# DNA methyltransferase 1-associated protein 1 (Dmap1) in Cricetulus griseus

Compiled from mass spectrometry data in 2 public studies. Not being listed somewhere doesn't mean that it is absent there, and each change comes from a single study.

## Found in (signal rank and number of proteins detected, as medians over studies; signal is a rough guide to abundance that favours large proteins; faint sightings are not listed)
• CHO-K1 cells [#2900 of 5500 (1 study)]
• CHO-K1GS cells [#2900 of 4700 (1 study)]

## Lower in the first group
• stationary phase (168 h) vs exponential growth phase (96 h) — non-antibody-producing CHO-K1GS cells grown in shake-flask culture — 1.6x (n=4)